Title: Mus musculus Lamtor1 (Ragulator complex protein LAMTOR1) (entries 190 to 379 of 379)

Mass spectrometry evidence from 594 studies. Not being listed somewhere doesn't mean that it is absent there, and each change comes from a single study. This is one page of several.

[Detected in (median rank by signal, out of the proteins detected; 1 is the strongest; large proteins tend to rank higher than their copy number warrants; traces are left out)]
* medial prefrontal cortex — no. 1500 of 2400 (1 study)
* kidney — no. 2300 of 5200 (23 studies, middle half 1700 to 2800)
* NIH-3T3 cells — no. 2200 of 4900 (7 studies, 1200 to 3800)
* KPK cells — no. 1900 of 3700 (1 study)
* inhibitory forebrain neurons — no. 1900 of 3800 (1 study)
* gastrocnemius muscle — no. 2000 of 4100 (3 studies, 1900 to 2400)
* activated splenocytes — no. 2300 of 5000 (1 study)
* CT26 cells — no. 1500 of 2100 (1 study)
* tibialis anterior muscle — no. 1800 of 3000 (1 study)
* rectus femoris muscle — no. 1700 of 2700 (1 study)
* embryonic stem cells — no. 2300 of 5000 (25 studies, middle half 1900 to 2600)
* glomerular endothelial cells — no. 2100 of 4000 (1 study)
* C2C12 cells — no. 2500 of 6100 (2 studies, 1900 to 3200)
* bone marrow pro/pre-B cells — no. 2100 of 4200 (1 study)
* cortex — no. 2100 of 4200 (3 studies, 1700 to 2500)
* cerebellum — no. 2600 of 6300 (6 studies, 1900 to 3200)
* striatum — no. 2400 of 5400 (6 studies, 1400 to 5200)
* cerebral cortex — no. 2700 of 6500 (10 studies, middle half 2200 to 3900)
* ovary — no. 2800 of 6900 (2 studies, 2700 to 2800)
* hippocampus — no. 2400 of 5100 (24 studies, middle half 2000 to 2800)
* T cells — no. 2600 of 6100 (3 studies, 2100 to 3900)
* forebrain excitatory neurons — no. 2300 of 4700 (1 study)
* cecum — no. 2200 of 4200 (1 study)
* liver — no. 2500 of 5400 (56 studies, middle half 2000 to 2900)
* dorsal root ganglion — no. 3000 of 7900 (3 studies, 2600 to 3400)
* circle of Willis — no. 2100 of 4000 (1 study)
* cardiac outflow tract — no. 2700 of 6200 (1 study)
* MEF cells — no. 2400 of 5100 (1 study)
* calvaria — no. 2400 of 4600 (1 study)
* spermatogonia — no. 2700 of 5900 (2 studies, 2500 to 3000)
* B16 cells — no. 2700 of 5600 (1 study)
* lung adenocarcinoma cells — no. 2700 of 5500 (1 study)
* muscle stem cells — no. 2700 of 5900 (2 studies, 2500 to 3000)
* cytotoxic T cells — no. 2900 of 6600 (5 studies, 1200 to 3300)
* head — no. 2700 of 5800 (1 study)
* neocortex — no. 2600 of 5100 (1 study)
* CD4+ T cells — no. 3000 of 6600 (8 studies, middle half 1800 to 3900)
* neural retina — no. 2900 of 6200 (2 studies, 2600 to 3200)
* sublingual gland — no. 2300 of 3900 (1 study)
* mIMCD-3 cells — no. 2600 of 5100 (2 studies, 2400 to 2900)
* lineage-negative bone marrow cells — no. 2400 of 4000 (1 study)
* granulosa cells — no. 2100 of 3200 (1 study)
* round spermatids — no. 2900 of 6100 (2 studies, 2700 to 3200)
* ML-1 cells — no. 3200 of 7000 (1 study)
* spleen B cells — no. 2900 of 5900 (2 studies, 2300 to 3500)
* submandibular gland — no. 2300 of 3900 (1 study)
* Ba/F3 cells — no. 2800 of 5300 (2 studies, 2700 to 2800)
* small intestine — no. 2700 of 5200 (1 study)
* synovial fluid cells — no. 2100 of 3100 (1 study)
* prefrontal cortex — no. 3000 of 6200 (3 studies, 2500 to 4100)
* naive CD4+ T cells — no. 2100 of 3100 (1 study)
* naive CD8+ T cells — no. 2600 of 4300 (1 study)
* mesangial cells — no. 2300 of 3500 (1 study)
* cortical GFP-negative cells — no. 2500 of 3900 (2 studies, 2100 to 2900)
* blood progenitor cells — no. 3700 of 8300 (1 study)
* iKras PDAC cells — no. 2900 of 5100 (1 study)
* spinal cord stem cell cultures — no. 3600 of 7700 (1 study)
* spinal cord — no. 2400 of 3500 (3 studies, 2200 to 4800)
* BV-2 cells — no. 3700 of 8100 (1 study)
* CLU177 cells — no. 2700 of 4100 (1 study)
* aorta — no. 2700 of 4200 (2 studies, 2400 to 3000)
* forebrain — no. 3600 of 7600 (1 study)
* Paneth cells (Mus musculus with Salmonella enterica) — no. 2900 of 4600 (1 study)
* T-cell blasts — no. 2800 of 4100 (1 study)
* distal colon — no. 3400 of 6000 (1 study)
* liver endothelial cells — no. 2800 of 4100 (1 study)
* somites — no. 3800 of 7500 (1 study)
* sperm — no. 3000 of 4600 (2 studies, 2800 to 3200)
* skin fibroblasts — no. 3300 of 5400 (1 study)
* retinal progenitor cells — no. 3200 of 4700 (1 study)
* podocytes — no. 3400 of 5500 (2 studies, 2300 to 4600)
* anterior presomitic mesoderm — no. 4000 of 7500 (1 study)
* lymph node T cells — no. 3900 of 7000 (1 study)
* proximal colon — no. 3600 of 5900 (1 study)
* liver sinusoidal endothelial cells — no. 3800 of 6500 (1 study)
* bone marrow inflammatory monocytes — no. 3900 of 6700 (1 study)
* posterior presomitic mesoderm — no. 4100 of 7400 (1 study)
* embryo head — no. 4400 of 7400 (1 study)
* thalamus — no. 4900 of 8800 (1 study)
* ileum — no. 4200 of 6100 (1 study)
* primary neurons — no. 5800 of 9200 (1 study)

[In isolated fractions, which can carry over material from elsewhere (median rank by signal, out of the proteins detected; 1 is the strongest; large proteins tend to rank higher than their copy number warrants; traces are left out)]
* RAW264.7 cells, phagosomes — no. 59 of 2800 (1 study)
* GT1-7 cells, light organelle pellet — no. 120 of 3500 (1 study)
* bone marrow-derived dendritic cells, phagosomes — no. 130 of 2300 (1 study)
* bone marrow-derived macrophages, phagosomes — no. 240 of 2100 (1 study)
* brain endothelial cells, extracellular vesicles — no. 500 of 4900 (1 study)
* E0771 LM2 cells, plasma membrane — no. 480 of 3300 (1 study)
* GT1-7 cells, mitochondria — no. 500 of 3400 (1 study)
* kidney, nuclear extract — no. 830 of 7200 (1 study)
* small intestinal epithelial cells, membranes — no. 810 of 6400 (1 study)
* B16-F10 cells, extracellular vesicles — no. 370 of 1300 (1 study)
* brain microvessels, microvascular fragments — no. 1100 of 9100 (1 study)
* dental epithelium, nucleus — no. 530 of 2000 (1 study)
* inferior colliculus, synaptosome-enriched P2 fraction — no. 850 of 4700 (1 study)
* spleen, integral membranes — no. 640 of 2200 (1 study)
* hippocampus, synaptosomes — no. 770 of 3100 (3 studies, 120 to 2400)
* bone marrow, membranes — no. 1300 of 8500 (1 study)
* lung, nuclear extract — no. 1200 of 7400 (1 study)
* J774 macrophages, light membranes — no. 810 of 3100 (1 study)
* frontal cortex, synaptosomes — no. 840 of 3100 (1 study)
* embryonic stem cells, nucleus — no. 1500 of 6700 (1 study)
* cortical neuron soma, soma — no. 1500 of 5800 (1 study)
* heart, membranes — no. 1400 of 4900 (1 study)
* gonadal white adipocytes, culture medium — no. 1900 of 6900 (1 study)
* C2C12 cells, nucleus — no. 1700 of 5800 (1 study)

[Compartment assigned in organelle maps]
* lysosome — E14TG2a cells

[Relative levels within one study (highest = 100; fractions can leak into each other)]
* lung 100, spleen 64, kidney 48, thymus 29
* cultured microglia 100, microglia 60, BV-2 cells 7
* gonadal adipose tissue 100, subcutaneous white adipose tissue 88, kidney 70, bone marrow 69, down to skeletal muscle 29
* fractions of neural stem cells: nucleus 100, whole 40, cytosol 35
* fractions of 4T1 cells: 2800 g pellet 100, large extracellular vesicles 51, small extracellular vesicles 41, blebbisomes 41, down to motile vesicles 19

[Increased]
* aorta arch of adult male Ldlr-/- mice; high-fat diet vs normal chow diet: 2.3× (n=5)
* whole aorta of Srf-floxed mice treated with tamoxifen; smooth muscle Srf knockout vs Cre-negative control: 1.5× (n=6)
* FACS-sorted blood progenitor cells from mice; GATA-2 -77 enhancer mutant vs wild type: 1.7× (n=3)
* laser-microdissected brain tissue regions of mice; amyloid plaques of APPPS1-21 mice vs regions of non-transgenic littermates: 8.4× (n=6)
* crude mitochondrial fraction from brown adipose tissue of adult mice; cold (6 °C) for 7 days vs thermoneutrality (30 °C): 2.7× (n=3)
* corpus callosum of mice; lysolecithin lesion at 7 dpi vs no injection: 1.7× (n=4)
* corpus callosum of mice; lysolecithin lesion at 14 dpi vs no injection: 1.5× (n=5)
* mouse embryonic stem cell-derived gastruloids; 48 h vs 0 h: 1.7× (n=3)
* mouse embryonic stem cell-derived gastruloids; 72 h vs 0 h: 1.6× (n=3)
* mouse embryonic stem cell-derived gastruloids; 96 h vs 0 h: 1.6× (n=3)
* neutrophils differentiated from mouse Hoxb8 cells for 4 days vs mouse Hoxb8 cell-derived progenitors, before differentiation; day 4 neutrophils vs day 0 progenitors, control cells: 2.4× (n=3)
* mitochondria isolated from liver of adult C3H/HeJ mice; DEN-induced tumor vs nontumor tissue of DEN-treated mice: 2.3× (n=9)
* cytoplasmic fraction of livers from 3-month-old C57BL/6 mice; hepatocyte-specific Atg7 knockout vs control: 1.8×
* acutely isolated (CD11b MACS) microglia from mice; Cln3Δex7/8 homozygous vs control, at 3 months of age: 1.7× (n=5)
* microvesicles isolated from culture medium of mouse RAW 264.7 macrophages; Mycobacterium abscessus infection vs uninfected: 1.9× (n=3)
* back skin of adult mice; imiquimod with vehicle gel vs vehicle gel only: 1.5× (n=6)
* superior mesenteric artery of 14-week-old mice; smooth muscle-specific LRP1 knockout vs wild type: quantified only in LRP1 knockout (n=4)
* murine T cells; hypoxia vs normoxia, wild type: 1.6× (n=4)
* testis of 11-month-old male mice; human aromatase overexpression (AROM+) vs wild type: 2.2× (n=3)

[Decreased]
* primary B cells from mouse lymph nodes, activated in culture; LPS + IL-4 stimulation vs naive: 3.8× (n=3)
* CD19+ B cells sorted from lymph nodes of adult C57BL/6 mice; LPS and IL-4 (24 h) vs naive: 1.8× (n=3)
* CD8+ T cells from wild-type mice; CD3/CD28 stimulation for 48 h vs not stimulated, Foxk1 knockout: 1.7× (n=4)
* cultured mouse cells with mutant ZNG1 vs cultured mouse cells with wild-type ZNG1; ZNG1 mutant vs wild type, both with Beng50: 1.6× (n=4)
* mouse embryonic fibroblasts and early iPSC colonies during reprogramming with Yamanaka factors; day 3 vs day 0 of reprogramming, wild-type: 1.7× (n=3)
* immortalized mouse macrophages (wild type); LPS (6 h) vs untreated: 1.5× (n=3)
* immortalized mouse macrophages (wild type); LPS (24 h) vs untreated: 1.7× (n=3)
* J774.2 mouse macrophage cells; Mycobacterium tuberculosis infection (MOI 5, 24 h) vs uninfected: 2× (n=3)
* kidney lysosomal fractions of mice; AEP knockout vs wild type: 5.3× (n=3)
* allograft tumors of mouse melanoma cells grown in C57BL/6 mice; Ndufs4 knockout vs non-targeting control: 1.4× (n=4)
* primary hepatocytes isolated from liver of adult male C57BL/6NTac mice and 2D-cultured vs liver of adult male C57BL/6NTac mice; 24 h 2D culture of primary hepatocytes vs whole liver: 1.5× (n=8)
* phagosomes isolated from RAW264.7 mouse macrophages; IFN-γ activation vs resting: 2.1× (n=3)
* back skin of adult mice; zileuton vs vehicle gel, both with imiquimod: 1.7× (n=6)
* in vitro polarised CD4+ T cells from spleen and lymph nodes of mice; pathogenic Th2 (TSLP + anti-GITR) vs classical Th2 polarisation, in HDAC1 knockout cells: 1.3× (n=4)

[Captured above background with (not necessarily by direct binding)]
* streptavidin pull-downs of biotinylated proteins from cortex of adult mice with astrocyte-specific AAV expression; astrocyte TurboID pull-down vs tdTomato control pull-down, both PBS-injected: 5.4× (n=3)
* streptavidin pull-downs of biotinylated proteins from cortex of adult mice with astrocyte-specific AAV expression; astrocyte TurboID pull-down vs tdTomato control pull-down, both LPS-injected: 10× (n=3)
* streptavidin pull-downs of biotinylated proteins from isolated cortical blood vessels of adult mice with astrocyte-specific AAV expression; astrocyte TurboID endfoot pull-down vs tdTomato control pull-down, both PBS-injected: quantified only in TurboID PBS (n=3)
* streptavidin pull-downs of V5-FZD4-BioID from mouse bEnd.3 brain endothelial cells vs streptavidin pull-downs of GFP-BioID from mouse bEnd.3 brain endothelial cells; FZD4-BioID pull-down vs GFP-BioID pull-down: 8× (n=2)
* streptavidin pull-downs of biotin-tetrazine clicked proteins from mouse DC2.4 dendritic cells; 10 µM sterculic acid vs vehicle, no LPS: 4.3× (n=3)
* streptavidin pull-downs of biotin-tetrazine clicked proteins from mouse DC2.4 dendritic cells; 10 µM sterculic acid vs vehicle, both after 100 ng/mL LPS for 24 h: 3.3× (n=3)
* anti-HA pull-downs from SV40-immortalized mouse embryonic fibroblasts; HA-ATP6V1B2 pull-down vs empty vector control: 14× (n=4)
* anti-FLAG pull-downs from mouse embryonic fibroblasts; HDAC1-FLAG pull-down vs control pull-down: 2.6× (n=4)
* anti-HA pull-downs from immortalized mouse embryonic fibroblasts; LysoTag lysosome IP vs mock IP, wild-type VPS35: 41× (n=6)
* anti-HA pull-downs from immortalized mouse embryonic fibroblasts; LysoTag lysosome IP vs mock IP, VPS35 D620N: 48× (n=6)
* anti-HA pull-downs from homozygous VPS35 D620N knock-in mouse embryonic fibroblasts; LysoTag lysosome IP vs mock IP: 19× (n=6)
* lysosomal immunoprecipitates from doxycycline-inducible Cas9 mouse embryonic fibroblasts expressing TMEM192 tags; TMEM192-3xHA Lyso-IP vs TMEM192-2xFlag control IP: 3.6× (n=4)
* biotinylated proteins captured from hippocampal CA1 of mice; PSD95-TurboID in stratum oriens vs control TurboID: 2.3× (n=4)
* acyl-biotin exchange pull-downs from immortalized mouse bone marrow-derived macrophages; hydroxylamine-treated vs no-hydroxylamine control, untreated cells: 8.3× (n=3)
* acyl-biotin exchange pull-downs from immortalized mouse bone marrow-derived macrophages; hydroxylamine-treated vs no-hydroxylamine control, LPS-stimulated cells: 11× (n=3)
* lysosome immunoprecipitates from liver of adult mice; LysoTag (L+) lysosome IP vs control (L-) IP: 370× (n=3)
* anti-HA lysosome immunoprecipitates from mouse Neuro-2a neuroblastoma cells; TMEM192-3xHA anti-HA LysoIP vs untagged background, cells without human APOE: 53× (n=3)
* anti-HA lysosome immunoprecipitates from mouse Neuro-2a neuroblastoma cells; TMEM192-3xHA anti-HA LysoIP vs untagged background, cells expressing human APOE3: 49× (n=3)
* anti-HA lysosome immunoprecipitates from mouse Neuro-2a neuroblastoma cells; TMEM192-3xHA anti-HA LysoIP vs untagged background, cells expressing human APOE4: 78× (n=3)
* probe-labelled protein pull-downs from mouse PDA530 Met pancreatic cancer cells overexpressing ZDHHC20; ZDHHC20 Y181G vs wild-type ZDHHC20, both with C18-Bz palmitate probe: quantified only in Y181G ZDHHC20 (n=4)

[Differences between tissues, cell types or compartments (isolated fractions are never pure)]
* extracellular vesicles from mouse 4T1 breast cancer cells; MoVes vs small EVs: 1.7× lower (n=3)
* extracellular vesicles from mouse 4T1 breast cancer cells; MoVes vs large EVs: 2.7× lower (n=3)
* laser-microdissected brain tissue regions of mice; amyloid plaques vs adjacent tissue, in APPPS1-21 mice: 3.8× higher (n=6)
* Mus musculus; isolated brain endothelial cells vs full brain tissue: 2.2× higher (n=4)
* Mus musculus; cTECs vs mTECs: 1.4× higher (n=3)
* Mus musculus nuclear extract; kidney vs liver, ZT4: 3.7× higher (n=3)
* Mus musculus nuclear extract; kidney vs liver, ZT7: 4.6× higher (n=3)
* Mus musculus; abscess vs cortex, 4 days post infection: 3.1× higher (n=3)
* Mus musculus; Lgr5-high cells vs Lgr5-low cells: 1.6× lower (n=12)
* Mus musculus; liver vs brain: 1.5× lower (n=2)
* Mus musculus; lung vs kidney: 1.9× higher (n=3)
* Mus musculus nuclear extract; lung vs liver, ZT7: 4.1× higher (n=3)
* mouse neural stem cells; nucleus vs whole cell input: 2.4× higher (n=4)
* mouse neural stem cells; nucleus vs cytosol: 2.7× higher (n=4)
* Mus musculus; sorted mast cells vs total peritoneal exudate cells: 2.3× higher (n=6)
* Mus musculus; epithelial cell-enriched fraction vs whole jejunum tissue: 1.6× higher (n=9)
* Mus musculus T-cell blasts; TIS vs parental cell lysate: 1.9× higher (n=3)
* Mus musculus T-cell blasts; exosomes vs parental cell lysate: 2.8× higher (n=3)
* Mus musculus T-cell blasts; exosomes vs parental cell lysate: 1.9× higher (n=3)
* Mus musculus; thymus vs spleen: 2.5× lower (n=3)

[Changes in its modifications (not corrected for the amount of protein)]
* S27 phosphorylation (Q9CQ22): mouse 3T3-L1 adipocytes differentiated in culture; TNF vs untreated, both unstimulated: 4.7× lower (n=4)
* S42 phosphorylation (Q9CQ22): ULK1/ULK2 double knockout mouse embryonic fibroblasts; human ULK1 re-expression vs vector control, both starved in HBSS: 4.2× higher (n=5)
* S56 phosphorylation (Q9CQ22): mouse NIH3T3 cell clones stably expressing human Erk1; BVD-523 vs no inhibitor, Erk1 R84S, day 3: 3.1× lower (n=3)
* T28 phosphorylation (Q9CQ22): mouse 3T3-L1 adipocytes differentiated in culture; dexamethasone vs untreated, both unstimulated: 1.5× lower (n=4)
* T28 phosphorylation (Q9CQ22): mouse NIH3T3 cell clones stably expressing human Erk1; day 3 vs day 1 after plating, wild-type Erk1: 2.8× lower (n=3)
* Y40 phosphotyrosine (Q9CQ22): mouse NMuMG mammary epithelial cells stably expressing the indicated construct; Fgfr2 lacking exon 18 vs full-length Fgfr2: 1.6× lower (n=3)